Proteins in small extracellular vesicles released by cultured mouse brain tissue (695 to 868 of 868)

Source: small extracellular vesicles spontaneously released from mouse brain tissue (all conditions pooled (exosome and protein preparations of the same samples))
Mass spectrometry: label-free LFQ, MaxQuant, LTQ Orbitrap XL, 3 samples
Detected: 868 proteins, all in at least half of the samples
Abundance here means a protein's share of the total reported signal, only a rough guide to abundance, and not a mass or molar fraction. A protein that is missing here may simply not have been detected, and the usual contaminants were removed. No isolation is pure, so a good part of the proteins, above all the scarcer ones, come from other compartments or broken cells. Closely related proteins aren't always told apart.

| gene | description | abundance (ppm) | annotated in |
| --- | --- | --- | --- |
| Qars1 | Glutamine--tRNA ligase | 78 | cytoplasm and cytosol |
| Eipr1 | EARP and GARP complex-interacting protein 1 | 78 | Golgi |
| Pspc1 | Paraspeckle component 1 | 77 | nucleus and nucleolus |
| Bcat1 | Branched-chain-amino-acid aminotransferase, cytosolic | 77 | cytoplasm |
| Prps1l1 | ribose-phosphate diphosphokinase | 77 |  |
| Dynlt3 | Dynein light chain Tctex-type 3 | 77 | nucleus and cytoplasm |
| Rab23 | Ras-related protein Rab-23 | 77 | cell membrane and cytoplasm |
| Mob4 | MOB-like protein phocein | 77 | cytoplasm and perinuclear region |
| Mta2 | Metastasis-associated protein MTA2 | 77 | nucleus |
| Osgep | tRNA N6-adenosine threonylcarbamoyltransferase | 77 | cytoplasm and nucleus |
| Idh3b | Isocitrate dehydrogenase | 76 |  |
| Tigar | Fructose-2,6-bisphosphatase TIGAR | 76 | cytoplasm and nucleus |
| Elavl3 | ELAV-like protein 3 | 76 |  |
| Phpt1 | 14 kDa phosphohistidine phosphatase | 76 | cytoplasm |
| Xpo5 | Exportin-5 | 76 | nucleus and cytoplasm |
| Gda | Guanine deaminase | 75 |  |
| Wdr47 | WD repeat-containing protein 47 | 75 | cytoplasm and cytoskeleton |
| Nbea | Neurobeachin | 75 | membrane and endomembrane system |
| Tbcd | Tubulin-specific chaperone D | 74 | cell junction and tight junction |
| Iars1 | Isoleucine--tRNA ligase, cytoplasmic | 74 | cytoplasm and cytosol |
| Lsm12 | Protein LSM12 | 74 | cytoplasm |
| Abraxas2 | BRISC complex subunit Abraxas 2 | 74 | cytoplasm and nucleus |
| Kif5c/Kif5a | Kinesin heavy chain isoform 5C | 73 | cytoplasm and cytoskeleton |
| Atp2b2 | Plasma membrane calcium-transporting ATPase 2 | 73 | cell membrane and apical cell membrane |
| Kpna1 | Importin subunit alpha-5 | 72 | cytoplasm and nucleus |
| Rps29 | Small ribosomal subunit protein uS14 | 72 | cytoplasm and cytosol |
| Hdlbp | Vigilin | 72 | cytoplasm and nucleus |
| Papss1 | Bifunctional 3'-phosphoadenosine 5'-phosphosulfate synthase 1 | 72 |  |
| Sdcbp | Syntenin-1 | 72 | cell junction and focal adhesion |
| Armc8 | Armadillo repeat-containing protein 8 | 70 | nucleus and cytoplasm |
| Snrpc | U1 small nuclear ribonucleoprotein C | 70 | nucleus |
| Enpp6 | Glycerophosphocholine cholinephosphodiesterase ENPP6 | 70 | cell membrane |
| Cbx5 | Chromobox protein homolog 5 | 69 | nucleus and chromosome |
| Bzw1 | eIF5-mimic protein 2 | 69 |  |
| Skp1 | S-phase kinase-associated protein 1 | 68 |  |
| Gfap | Glial fibrillary acidic protein | 68 | cytoplasm |
| Gclm | Glutamate--cysteine ligase regulatory subunit | 68 |  |
| Atg7 | Ubiquitin-like modifier-activating enzyme ATG7 | 68 | cytoplasm and preautophagosomal structure |
| Sf3a1 | Splicing factor 3A subunit 1 | 66 | nucleus |
| Nudt11/Nudt10 | Diphosphoinositol polyphosphate phosphohydrolase 3-beta | 65 | cytoplasm |
| Cyfip1 | Cytoplasmic FMR1-interacting protein 1 | 65 | cytoplasm and perinuclear region |
| Ube4a | Ubiquitin conjugation factor E4 A | 65 | cytoplasm |
| Mapre3 | Microtubule-associated protein RP/EB family member 3 | 65 | cytoplasm and cytoskeleton |
| Actn1 | Alpha-actinin-1 | 65 | cytoplasm and cytoskeleton |
| Drg2 | Developmentally-regulated GTP-binding protein 2 | 65 | nucleus and cytoplasm |
| Mpst | 3-mercaptopyruvate sulfurtransferase | 65 | cytoplasm and mitochondrion |
| Slc17a7 | Vesicular glutamate transporter 1 | 64 | cytoplasmic vesicle and secretory vesicle |
| Copg1 | Coatomer subunit gamma-1 | 64 | cytoplasm and cytosol |
| Ppfia3 | Liprin-alpha-3 | 64 | cytoplasm and cytoplasmic vesicle |
| P2ry12 | P2Y purinoceptor 12 | 64 | cell membrane |
| Ehd1 | EH domain-containing protein 1 | 64 | recycling endosome membrane and early endosome membrane |
| Tars3 | Threonine--tRNA ligase 2, cytoplasmic | 64 | cytoplasm and nucleus |
| Naa10/Naa11 | N-alpha-acetyltransferase 10 | 63 | cytoplasm and nucleus |
| Epb41l3 | Band 4.1-like protein 3 | 63 | cytoplasm and cytoskeleton |
| Wdr77 | Methylosome protein WDR77 | 62 | nucleus and cytoplasm |
| Rpl37a | Large ribosomal subunit protein eL43 | 61 | cytoplasm |
| Plaa | Phospholipase A-2-activating protein | 61 | nucleus and cytoplasm |
| Dync1i2 | Cytoplasmic dynein 1 intermediate chain 2 | 61 | cytoplasm and cytoskeleton |
| Dync1li2 | Cytoplasmic dynein 1 light intermediate chain 2 | 61 | cytoplasm and cytoskeleton |
| Dbnl | Drebrin-like protein | 60 | cytoplasm and cytoskeleton |
| Mark2 | Serine/threonine-protein kinase MARK2 | 60 | cell membrane and lateral cell membrane |
| Pip4k2b | Phosphatidylinositol 5-phosphate 4-kinase type-2 beta | 60 | endoplasmic reticulum and cell membrane |
| Kif21a | Kinesin-like protein KIF21A | 59 | cytoplasm and cytoskeleton |
| Smarcc2 | SWI/SNF complex subunit SMARCC2 | 59 | nucleus |
| Prune1 | Exopolyphosphatase PRUNE1 | 59 | cytoplasm and nucleus |
| Cand1 | Cullin-associated NEDD8-dissociated protein 1 | 58 | cytoplasm and nucleus |
| Cluh | Clustered mitochondria protein homolog | 58 | cytoplasm and cytoplasmic granule |
| Gfus | GDP-L-fucose synthase | 58 |  |
| Appl2 | DCC-interacting protein 13-beta | 57 | early endosome membrane and nucleus |
| Eif6 | Eukaryotic translation initiation factor 6 | 57 | cytoplasm and nucleus |
| Chordc1 | Cysteine and histidine-rich domain-containing protein 1 | 57 |  |
| Drg1 | Developmentally-regulated GTP-binding protein 1 | 56 | nucleus and cytoplasm |
| Pdpk1 | 3-phosphoinositide-dependent protein kinase 1 | 56 | cytoplasm and nucleus |
| Kiaa0513 | Uncharacterized protein KIAA0513 | 54 |  |
| Rab3b | Ras-related protein Rab-3B | 54 | cell membrane and Golgi |
| Gnai1 | Guanine nucleotide-binding protein G(i) subunit alpha-1 | 54 | nucleus and cytoplasm |
| Pdcd6ip | Programmed cell death 6-interacting protein | 54 | cytoplasm and cytosol |
| Relch | RAB11-binding protein RELCH | 53 | recycling endosome and Golgi |
| Mars1 | Methionine--tRNA ligase, cytoplasmic | 53 | cytoplasm and cytosol |
| Marcks | Myristoylated alanine-rich C-kinase substrate | 53 | cell membrane and cytoplasm |
| Vps26a | Vacuolar protein sorting-associated protein 26A | 53 | cytoplasm and endosome membrane |
| Aimp2 | Aminoacyl tRNA synthase complex-interacting multifunctional protein 2 | 52 |  |
| Snx1 | Sorting nexin-1 | 52 | endosome membrane and Golgi |
| Epb41l2 | Band 4.1-like protein 2 | 52 | cytoplasm and cytoskeleton |
| Clic1 | Chloride intracellular channel protein 1 | 52 | nucleus and cytoplasm |
| Arf6 | ADP-ribosylation factor 6 | 52 | cytoplasm and cytosol |
| Plcl2 | Inactive phospholipase C-like protein 2 | 52 | cytoplasm |
| Prxl2b | Prostamide/prostaglandin F synthase | 52 | cytoplasm and cytosol |
| Camk2d | Calcium/calmodulin-dependent protein kinase type II subunit delta | 51 | cell membrane and sarcolemma |
| Fsd1 | Fibronectin type III and SPRY domain-containing protein 1 | 51 | cytoplasm and cytoskeleton |
| Pitpnm1 | Membrane-associated phosphatidylinositol transfer protein 1 | 51 | cytoplasm and Golgi |
| Snrpa1 | U2 small nuclear ribonucleoprotein A' | 50 | nucleus |
| Rrbp1 | Ribosome-binding protein 1 | 50 | endoplasmic reticulum |
| Macrod2 | ADP-ribose glycohydrolase MACROD2 | 50 | nucleus |
| Cops3 | COP9 signalosome complex subunit 3 | 50 | cytoplasm and nucleus |
| Rabgap1 | Rab GTPase-activating protein 1 | 50 | cytoplasm and cytosol |
| Aarsd1 | Alanyl-tRNA editing protein Aarsd1 | 50 | cytoplasm |
| Naa50 | N-alpha-acetyltransferase 50 | 50 | cytoplasm and nucleus |
| Wdr13 | WD repeat-containing protein 13 | 50 | nucleus |
| Dnal1 | Dynein axonemal light chain 1 | 49 | cytoplasm and cytoskeleton |
| Psmd8 | 26S proteasome non-ATPase regulatory subunit 8 | 49 |  |
| Fn3k | Fructosamine-3-kinase | 49 |  |
| Ncald | Neurocalcin-delta | 49 |  |
| Rps10 | Small ribosomal subunit protein eS10 | 49 | cytoplasm and nucleus |
| Huwe1 | E3 ubiquitin-protein ligase HUWE1 | 48 | cytoplasm and nucleus |
| Myo5a | Unconventional myosin-Va | 48 |  |
| Fus | RNA-binding protein FUS | 47 | nucleus |
| Mtcl3 | Microtubule cross-linking factor 3 | 47 | membrane |
| Hpcal4 | Hippocalcin-like protein 4 | 47 |  |
| Vps51 | Vacuolar protein sorting-associated protein 51 homolog | 46 | Golgi and recycling endosome |
| Eif2s1 | Eukaryotic translation initiation factor 2 subunit 1 | 46 | cytoplasm and stress granule |
| Sec22b | Vesicle-trafficking protein SEC22b | 46 | endoplasmic reticulum and Golgi |
| Ppp3cb | Serine/threonine-protein phosphatase 2B catalytic subunit beta isoform | 45 | cytoplasm |
| Dcaf7 | DDB1- and CUL4-associated factor 7 | 45 | cytoplasm and nucleus |
| Map1s | Microtubule-associated protein 1S | 45 | nucleus and cytoplasm |
| Diras1 | GTP-binding protein Di-Ras1 | 44 | cell membrane |
| Snta1 | Alpha-1-syntrophin | 44 | cell membrane and sarcolemma |
| Cops4 | COP9 signalosome complex subunit 4 | 44 | cytoplasm and nucleus |
| Aacs | Acetoacetyl-CoA synthetase | 44 | cytoplasm and cytosol |
| Nova2/Nova1 | RNA-binding protein Nova-2 | 43 | nucleus |
| Pak1/Pak3 | Serine/threonine-protein kinase PAK 1 | 43 | cytoplasm and cell junction |
| Rbx1 | E3 ubiquitin-protein ligase RBX1 | 43 | cytoplasm and nucleus |
| Srp54 | Signal recognition particle subunit SRP54 | 43 | nucleus and cytoplasm |
| Pmm1 | Phosphomannomutase 1 | 42 | cytoplasm |
| Eif4g1 | Eukaryotic translation initiation factor 4 gamma 1 | 42 | cytoplasm and nucleus |
| Edc4 | Enhancer of mRNA-decapping protein 4 | 41 | cytoplasm and p-body |
| Nt5c3a | Cytosolic 5'-nucleotidase 3A | 41 | cytoplasm |
| Ttll12 | Tubulin--tyrosine ligase-like protein 12 | 41 | cytoplasm and midbody |
| Ctps1 | CTP synthase 1 | 40 | cytoplasm and cytosol |
| Uba6 | Ubiquitin-like modifier-activating enzyme 6 | 39 |  |
| Sh3gl2 | Endophilin-A1 | 39 | cytoplasm and membrane |
| Rnf14 | E3 ubiquitin-protein ligase RNF14 | 39 | cytoplasm and nucleus |
| Cpsf7 | Cleavage and polyadenylation specificity factor subunit 7 | 38 | nucleus and cytoplasm |
| Nagk | N-acetyl-D-glucosamine kinase | 38 |  |
| Rhog | Rho-related GTP-binding protein RhoG | 38 | cell membrane |
| Ybx1 | Y-box-binding protein 1 | 37 | cytoplasm and nucleus |
| Fhl1 | Four and a half LIM domains protein 1 | 37 | cytoplasm and nucleus |
| Gucy1b1 | Guanylate cyclase soluble subunit beta-1 | 37 | cytoplasm |
| Akr1b10 | aldose reductase | 37 |  |
| Elob | Elongin-B | 37 | nucleus |
| Elavl2 | ELAV-like protein 2 | 34 |  |
| Metap1 | Methionine aminopeptidase 1 | 34 | cytoplasm |
| Ecpas | Proteasome adapter and scaffold protein ECM29 | 33 | endoplasmic reticulum and endosome |
| Cars1 | Cysteine--tRNA ligase, cytoplasmic | 33 | cytoplasm |
| Prpf31 | U4/U6 small nuclear ribonucleoprotein Prp31 | 33 | nucleus and cajal body |
| Atp2a2/Atp2a1/Atp2a3 | Sarcoplasmic/endoplasmic reticulum calcium ATPase 2 | 30 | endoplasmic reticulum and sarcoplasmic reticulum membrane |
| Ppme1 | Protein phosphatase methylesterase 1 | 30 |  |
| Lap3 | Cytosol aminopeptidase | 30 | cytoplasm |
| Pafah1b2 | Platelet-activating factor acetylhydrolase IB subunit alpha2 | 29 | cytoplasm |
| Flad1 | FAD synthase | 29 | cytoplasm |
| Pip4k2a | Phosphatidylinositol 5-phosphate 4-kinase type-2 alpha | 29 | cell membrane and nucleus |
| Nmt2 | Glycylpeptide N-tetradecanoyltransferase 2 | 28 | cytoplasm and membrane |
| Birc6 | Dual E2 ubiquitin-conjugating enzyme/E3 ubiquitin-protein ligase BIRC6 | 28 | Golgi and endosome |
| Blvra | Biliverdin reductase A | 28 | cytoplasm and cytosol |
| Mbd3 | Methyl-CpG-binding domain protein 3 | 27 | nucleus and chromosome |
| Vps50 | Syndetin | 26 | recycling endosome and membrane |
| Eno2 | Gamma-enolase | 26 | cytoplasm and cell membrane |
| Dync1i1 | Cytoplasmic dynein 1 intermediate chain 1 | 26 | cytoplasm and chromosome |
| Cul1 | Cullin-1 | 25 |  |
| Pcsk2 | Neuroendocrine convertase 2 | 25 | cytoplasmic vesicle and secretory vesicle |
| Dnajc7 | DnaJ homolog subfamily C member 7 | 25 | cytoplasm and nucleus |
| Usp4 | Ubiquitin carboxyl-terminal hydrolase 4 | 24 | cytoplasm and nucleus |
| Top2b | DNA topoisomerase 2-beta | 24 | nucleus and nucleolus |
| Ppp4c | Serine/threonine-protein phosphatase 4 catalytic subunit | 23 | cytoplasm and nucleus |
| Klc1 | Kinesin light chain 1 | 23 | cell projection and growth cone |
| Farp1 | FERM, ARHGEF and pleckstrin domain-containing protein 1 | 22 | cell membrane and synapse |
| Vta1 | Vacuolar protein sorting-associated protein VTA1 homolog | 22 | cytoplasm and endosome membrane |
| Prkar1b | cAMP-dependent protein kinase type I-beta regulatory subunit | 21 | cell membrane |
| Katnb1 | Katanin p80 WD40 repeat-containing subunit B1 | 20 | cytoplasm and cytoskeleton |
| Cttnbp2 | Cortactin-binding protein 2 | 20 | cytoplasm and cell cortex |
| Plcl1 | Inactive phospholipase C-like protein 1 | 19 | cytoplasm |
| Septin2 | Septin-2 | 19 | cytoplasm and cytoskeleton |
| Trio | Triple functional domain protein | 17 | cytoplasm and cell projection |
| Gstz1 | Maleylacetoacetate isomerase | 13 | cytoplasm |